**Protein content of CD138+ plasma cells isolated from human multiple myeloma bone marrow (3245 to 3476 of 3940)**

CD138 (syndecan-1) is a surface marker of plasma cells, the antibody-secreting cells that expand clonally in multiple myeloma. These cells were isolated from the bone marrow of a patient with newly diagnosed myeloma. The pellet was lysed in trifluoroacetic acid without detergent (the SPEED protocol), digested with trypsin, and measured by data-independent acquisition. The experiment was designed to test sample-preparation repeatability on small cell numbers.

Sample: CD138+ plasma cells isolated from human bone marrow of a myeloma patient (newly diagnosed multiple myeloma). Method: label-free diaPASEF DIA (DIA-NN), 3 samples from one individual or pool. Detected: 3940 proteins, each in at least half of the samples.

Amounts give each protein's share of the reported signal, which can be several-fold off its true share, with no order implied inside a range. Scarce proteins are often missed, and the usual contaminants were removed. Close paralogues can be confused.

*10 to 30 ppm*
- ABRAXAS2 (BRISC complex subunit Abraxas 2) [Q15018]
- ACOX3 (Peroxisomal acyl-coenzyme A oxidase 3) [O15254]
- ACP6 (Lysophosphatidic acid phosphatase type 6) [Q9NPH0]
- ACYP2 (Acylphosphatase-2) [P14621]
- AFG1L (AFG1-like ATPase) [Q8WV93]
- AGL (Glycogen debranching enzyme) [P35573]
- AGPS (Alkyldihydroxyacetonephosphate synthase, peroxisomal) [O00116]
- AHCTF1 (Protein ELYS) [Q8WYP5]
- AKAP13 (A-kinase anchor protein 13) [Q12802]
- AKAP8 (A-kinase anchor protein 8) [O43823]
- ANAPC2 (Anaphase-promoting complex subunit 2) [Q9UJX6]
- AP1G1 (AP-1 complex subunit gamma-1) [O43747]
- AP3S1 (AP-3 complex subunit sigma-1) [Q92572]
- APOA2 (Apolipoprotein A-II) [P02652]
- APOH (Beta-2-glycoprotein 1) [P02749]
- ASMTL (Probable bifunctional dTTP/UTP pyrophosphatase/methyltransferase protein) [O95671]
- ATG7 (Ubiquitin-like modifier-activating enzyme ATG7) [O95352]
- ATRX (Transcriptional regulator ATRX) [P46100]
- ATXN2 (Ataxin-2) [Q99700]
- AUP1 (Lipid droplet-regulating VLDL assembly factor AUP1) [Q9Y679]
- AVEN (Cell death regulator Aven) [Q9NQS1]
- BCL2 (Apoptosis regulator Bcl-2) [P10415]
- BIRC6 (Dual E2 ubiquitin-conjugating enzyme/E3 ubiquitin-protein ligase BIRC6) [Q9NR09]
- BRAT1 (Integrator complex assembly factor BRAT1) [Q6PJG6]
- BRD4 (Bromodomain-containing protein 4) [O60885]
- C4B (Complement C4-B) [P0C0L5]
- CAAP1 (Caspase activity and apoptosis inhibitor 1) [Q9H8G2]
- CARD11 (Caspase recruitment domain-containing protein 11) [Q9BXL7]
- CASP6 (Caspase-6) [P55212]
- CCDC127 (Coiled-coil domain-containing protein 127) [Q96BQ5]
- CCDC50 (Coiled-coil domain-containing protein 50) [Q8IVM0]
- CCDC91 (Coiled-coil domain-containing protein 91) [Q7Z6B0]
- CCNK (Cyclin-K) [O75909]
- CD63 (CD63 antigen) [P08962]
- CEACAM6 (Cell adhesion molecule CEACAM6) [P40199]
- CELF1 (CUGBP Elav-like family member 1) [Q92879]
- CENPB (Major centromere autoantigen B) [P07199]
- CHD1L (Chromodomain-helicase-DNA-binding protein 1-like) [Q86WJ1]
- CHMP6 (Charged multivesicular body protein 6) [Q96FZ7]
- CLIP1 (CAP-Gly domain-containing linker protein 1) [P30622]
- COG3 (Conserved oligomeric Golgi complex subunit 3) [Q96JB2]
- COG6 (Conserved oligomeric Golgi complex subunit 6) [Q9Y2V7]
- COMMD5 (COMM domain-containing protein 5) [Q9GZQ3]
- CPA4 (Carboxypeptidase A4) [Q9UI42]
- CPD (Carboxypeptidase D) [O75976]
- CRIPT (Cysteine-rich PDZ-binding protein) [Q9P021]
- CSTF2T (Cleavage stimulation factor subunit 2 tau variant) [Q9H0L4]
- DCAF1 (DDB1- and CUL4-associated factor 1) [Q9Y4B6]
- DDX10 (Probable ATP-dependent RNA helicase DDX10) [Q13206]
- DECR2 (Peroxisomal 2,4-dienoyl-CoA reductase [(3E)-enoyl-CoA-producing]) [Q9NUI1]
- DEPTOR (DEP domain-containing mTOR-interacting protein) [Q8TB45]
- DSN1 (Kinetochore-associated protein DSN1 homolog) [Q9H410]
- ECM1 (Extracellular matrix protein 1) [Q16610]
- EDC3 (Enhancer of mRNA-decapping protein 3) [Q96F86]
- EDEM2 (ER degradation-enhancing alpha-mannosidase-like protein 2) [Q9BV94]
- EFHD2 (EF-hand domain-containing protein D2) [Q96C19]
- EHD4 (EH domain-containing protein 4) [Q9H223]
- ESF1 (ESF1 homolog) [Q9H501]
- ETFRF1 (Electron transfer flavoprotein regulatory factor 1) [Q6IPR1]
- EXOSC7 (Exosome complex component RRP42) [Q15024]
- FAM169A (Soluble lamin-associated protein of 75 kDa) [Q9Y6X4]
- FAU (Ubiquitin-like FUBI-ribosomal protein eS30 fusion protein) [P62861]
- FCHO2 (F-BAR domain only protein 2) [Q0JRZ9]
- FIP1L1 (Pre-mRNA 3'-end-processing factor FIP1) [Q6UN15]
- FLNB (Filamin-B) [O75369]
- FYCO1 (FYVE and coiled-coil domain-containing protein 1) [Q9BQS8]
- GATAD2A (Transcriptional repressor p66-alpha) [Q86YP4]
- GNPDA1 (Glucosamine-6-phosphate deaminase 1) [P46926]
- GRSF1 (G-rich sequence factor 1) [Q12849]
- GSDMA (Gasdermin-A) [Q96QA5]
- GSPT2 (Eukaryotic peptide chain release factor GTP-binding subunit ERF3B) [Q8IYD1]
- GTF3C1 (General transcription factor 3C polypeptide 1) [Q12789]
- GTF3C4 (General transcription factor 3C polypeptide 4) [Q9UKN8]
- GXYLT1 (Glucoside xylosyltransferase 1) [Q4G148]
- HEATR5B (HEAT repeat-containing protein 5B) [Q9P2D3]
- HECTD3 (E3 ubiquitin-protein ligase HECTD3) [Q5T447]
- HERC4 (Probable E3 ubiquitin-protein ligase HERC4) [Q5GLZ8]
- HERC5 (E3 ISG15--protein ligase HERC5) [Q9UII4]
- HNRNPA1L2 (Heterogeneous nuclear ribonucleoprotein A1-like 2) [Q32P51]
- HS1BP3 (HCLS1-binding protein 3) [Q53T59]
- HYI (Putative hydroxypyruvate isomerase) [Q5T013]
- HYPK (Huntingtin-interacting protein K) [Q9NX55]
- IFIT5 (Interferon-induced protein with tetratricopeptide repeats 5) [Q13325]
- INTS5 (Integrator complex subunit 5) [Q6P9B9]
- ITGB7 (Integrin beta-7) [P26010]
- ITM2C (Integral membrane protein 2C) [Q9NQX7]
- JPT1 (Jupiter microtubule associated homolog 1) [Q9UK76]
- JPT2 (Jupiter microtubule associated homolog 2) [Q9H910]
- KCTD12 (BTB/POZ domain-containing protein KCTD12) [Q96CX2]
- KIF21A (Kinesin-like protein KIF21A) [Q7Z4S6]
- LAMTOR2 (Ragulator complex protein LAMTOR2) [Q9Y2Q5]
- LRCH3 (DISP complex protein LRCH3) [Q96II8]
- LXN (Latexin) [Q9BS40]
- MAD1L1 (Mitotic spindle assembly checkpoint protein MAD1) [Q9Y6D9]
- MAIP1 (m-AAA protease-interacting protein 1, mitochondrial) [Q8WWC4]
- MANEA (Glycoprotein endo-alpha-1,2-mannosidase) [Q5SRI9]
- MAPRE2 (Microtubule-associated protein RP/EB family member 2) [Q15555]
- MCM3 (DNA replication licensing factor MCM3) [P25205]
- MCM7 (DNA replication licensing factor MCM7) [P33993]
- MCTP2 (Multiple C2 and transmembrane domain-containing protein 2) [Q6DN12]
- MFN2 (Mitofusin-2) [O95140]
- MICAL1 ([F-actin]-monooxygenase MICAL1) [Q8TDZ2]
- MLST8 (Target of rapamycin complex subunit LST8) [Q9BVC4]
- MMP9 (Matrix metalloproteinase-9) [P14780]
- MPZL1 (Myelin protein zero-like protein 1) [O95297]
- MRPL21 (Large ribosomal subunit protein bL21m) [Q7Z2W9]
- MTM1 (Myotubularin) [Q13496]
- MTMR6 (Phosphatidylinositol-3,5-bisphosphate 3-phosphatase MTMR6) [Q9Y217]
- MTPAP (Poly(A) RNA polymerase, mitochondrial) [Q9NVV4]
- MTX3 (Metaxin-3) [Q5HYI7]
- NAAA (N-acylethanolamine-hydrolyzing acid amidase) [Q02083]
- NAGLU (Alpha-N-acetylglucosaminidase) [P54802]
- NCDN (Neurochondrin) [Q9UBB6]
- NECAP2 (Adaptin ear-binding coat-associated protein 2) [Q9NVZ3]
- NEK7 (Serine/threonine-protein kinase Nek7) [Q8TDX7]
- NIPBL (Nipped-B-like protein) [Q6KC79]
- NKTR (NK-tumor recognition protein) [P30414]
- NOP9 (Nucleolar protein 9) [Q86U38]
- NRAS (GTPase NRas) [P01111]
- NTHL1 (Endonuclease III-like protein 1) [P78549]
- NUBPL (Iron-sulfur cluster transfer protein NUBPL) [Q8TB37]
- NUDCD1 (NudC domain-containing protein 1) [Q96RS6]
- NUDT1 (Oxidized purine nucleoside triphosphate hydrolase) [P36639]
- NUDT16 (U8 snoRNA-decapping enzyme) [Q96DE0]
- NVL (Nuclear valosin-containing protein-like) [O15381]
- PAPOLA (Poly(A) polymerase alpha) [P51003]
- PCM1 (Pericentriolar material 1 protein) [Q15154]
- PCNT (Pericentrin) [O95613]
- PDCD2L (Programmed cell death protein 2-like) [Q9BRP1]
- PDK2 ([Pyruvate dehydrogenase (acetyl-transferring)] kinase isozyme 2, mitochondrial) [Q15119]
- PGLYRP1 (Peptidoglycan recognition protein 1) [O75594]
- PHC3 (Polyhomeotic-like protein 3) [Q8NDX5]
- PIGG (GPI ethanolamine phosphate transferase 2, catalytic subunit) [Q5H8A4]
- PIP4K2A (Phosphatidylinositol 5-phosphate 4-kinase type-2 alpha) [P48426]
- PLA2G4A (Cytosolic phospholipase A2) [P47712]
- PLOD3 (Multifunctional procollagen lysine hydroxylase and glycosyltransferase LH3) [O60568]
- PMF1 (Polyamine-modulated factor 1) [Q6P1K2]
- PNPLA6 (Patatin-like phospholipase domain-containing protein 6) [Q8IY17]
- PNPLA8 (Calcium-independent phospholipase A2-gamma) [Q9NP80]
- POLR1A (DNA-directed RNA polymerase I subunit RPA1) [O95602]
- POLR3A (DNA-directed RNA polymerase III subunit RPC1) [O14802]
- POLR3E (DNA-directed RNA polymerase III subunit RPC5) [Q9NVU0]
- PPP1R10 (Serine/threonine-protein phosphatase 1 regulatory subunit 10) [Q96QC0]
- PPP1R14B (Protein phosphatase 1 regulatory subunit 14B) [Q96C90]
- PPP1R9B (Neurabin-2) [Q96SB3]
- PPP6R2 (Serine/threonine-protein phosphatase 6 regulatory subunit 2) [O75170]
- PPTC7 (Protein phosphatase PTC7 homolog) [Q8NI37]
- PRDM1 (PR domain zinc finger protein 1) [O75626]
- PRG2 (Bone marrow proteoglycan) [P13727]
- PRRC2C (Protein PRRC2C) [Q9Y520]
- PSAPL1 (Proactivator polypeptide-like 1) [Q6NUJ1]
- PTCD1 (Pentatricopeptide repeat-containing protein 1, mitochondrial) [O75127]
- PTPN23 (Tyrosine-protein phosphatase non-receptor type 23) [Q9H3S7]
- PTPRA (Receptor-type tyrosine-protein phosphatase alpha) [P18433]
- QPCT (Glutaminyl-peptide cyclotransferase) [Q16769]
- RAB11FIP2 (Rab11 family-interacting protein 2) [Q7L804]
- RAB30 (Ras-related protein Rab-30) [Q15771]
- RABAC1 (Prenylated Rab acceptor protein 1) [Q9UI14]
- RABGAP1 (Rab GTPase-activating protein 1) [Q9Y3P9]
- RALB (Ras-related protein Ral-B) [P11234]
- RBBP6 (E3 ubiquitin-protein ligase RBBP6) [Q7Z6E9]
- RBM34 (RNA-binding protein 34) [P42696]
- RBM45 (RNA-binding protein 45) [Q8IUH3]
- RBMS1 (RNA-binding motif, single-stranded-interacting protein 1) [P29558]
- RCL1 (RNA 3'-terminal phosphate cyclase-like protein) [Q9Y2P8]
- RFC1 (Replication factor C subunit 1) [P35251]
- RHEB (GTP-binding protein Rheb) [Q15382]
- RIC8A (Chaperone Ric-8A) [Q9NPQ8]
- RMDN2 (Regulator of microtubule dynamics protein 2) [Q96LZ7]
- RNASEH2B (Ribonuclease H2 subunit B) [Q5TBB1]
- RPS4Y1 (Small ribosomal subunit protein eS4, Y isoform 1) [P22090]
- RUNX1 (Runt-related transcription factor 1) [Q01196]
- RYBP (RING1 and YY1-binding protein) [Q8N488]
- SCAMP1 (Secretory carrier-associated membrane protein 1) [O15126]
- SDR39U1 (Epimerase family protein SDR39U1) [Q9NRG7]
- SERPINA12 (Serpin A12) [Q8IW75]
- SETDB1 (Histone-lysine N-methyltransferase SETDB1) [Q15047]
- SH3GL1 (Endophilin-A2) [Q99961]
- SLC25A22 (Mitochondrial glutamate carrier 1) [Q9H936]
- SLC4A1AP (Kanadaptin) [Q9BWU0]
- SLK (STE20-like serine/threonine-protein kinase) [Q9H2G2]
- SMAP (Small acidic protein) [O00193]
- SMARCC1 (SWI/SNF complex subunit SMARCC1) [Q92922]
- SMN1 (Survival motor neuron protein) [Q16637]
- SMYD5 (Protein-lysine N-trimethyltransferase SMYD5) [Q6GMV2]
- SNX27 (Sorting nexin-27) [Q96L92]
- SNX4 (Sorting nexin-4) [O95219]
- SPHK2 (Sphingosine kinase 2) [Q9NRA0]
- SRBD1 (S1 RNA-binding domain-containing protein 1) [Q8N5C6]
- SRSF2 (Serine/arginine-rich splicing factor 2) [Q01130]
- STK26 (Serine/threonine-protein kinase 26) [Q9P289]
- STK3 (Serine/threonine-protein kinase 3) [Q13188]
- STOM (Stomatin) [P27105]
- STRN (Striatin) [O43815]
- STXBP3 (Syntaxin-binding protein 3) [O00186]
- SYNE3 (Nesprin-3) [Q6ZMZ3]
- TAOK2 (Serine/threonine-protein kinase TAO2) [Q9UL54]
- TCP11L1 (T-complex protein 11-like protein 1) [Q9NUJ3]
- TERF2IP (Telomeric repeat-binding factor 2-interacting protein 1) [Q9NYB0]
- TFCP2 (Alpha-globin transcription factor CP2) [Q12800]
- TFRC (Transferrin receptor protein 1) [P02786]
- TJAP1 (Tight junction-associated protein 1) [Q5JTD0]
- TM9SF1 (Transmembrane 9 superfamily member 1) [O15321]
- TMCC3 (Transmembrane and coiled-coil domain protein 3) [Q9ULS5]
- TMEM192 (Transmembrane protein 192) [Q8IY95]
- TNFRSF17 (Tumor necrosis factor receptor superfamily member 17) [Q02223]
- TOM1 (Target of Myb1 membrane trafficking protein) [O60784]
- TOR1A (Torsin-1A) [O14656]
- TRAPPC11 (Trafficking protein particle complex subunit 11) [Q7Z392]
- TRAPPC8 (Trafficking protein particle complex subunit 8) [Q9Y2L5]
- TRIP12 (E3 ubiquitin-protein ligase TRIP12) [Q14669]
- TRMT11 (tRNA (guanine(10)-N(2))-methyltransferase TRMT11) [Q7Z4G4]
- TSSC4 (U5 small nuclear ribonucleoprotein TSSC4) [Q9Y5U2]
- UBA7 (Ubiquitin-like modifier-activating enzyme 7) [P41226]
- UBE2E2 (Ubiquitin-conjugating enzyme E2 E2) [Q96LR5]
- UBE2K (Ubiquitin-conjugating enzyme E2 K) [P61086]
- UNC93B1 (Protein unc-93 homolog B1) [Q9H1C4]
- UNG (Uracil-DNA glycosylase) [P13051]
- USP19 (Ubiquitin carboxyl-terminal hydrolase 19) [O94966]
- VPS26C (Vacuolar protein sorting-associated protein 26C) [O14972]
- VPS28 (Vacuolar protein sorting-associated protein 28 homolog) [Q9UK41]
- VPS33B (Vacuolar protein sorting-associated protein 33B) [Q9H267]
- VPS51 (Vacuolar protein sorting-associated protein 51 homolog) [Q9UID3]
- VRK1 (Serine/threonine-protein kinase VRK1) [Q99986]
- WAC (WW domain-containing adapter protein with coiled-coil) [Q9BTA9]
- WASHC2A (WASH complex subunit 2A) [Q641Q2]
- WDR43 (WD repeat-containing protein 43) [Q15061]
- YIPF6 (Protein YIPF6) [Q96EC8]
- ZNF460 (Zinc finger protein 460) [Q14592]
- ZNF512 (Zinc finger protein 512) [Q96ME7]
- ZNF592 (Zinc finger protein 592) [Q92610]
- ZPR1 (Zinc finger protein ZPR1) [O75312]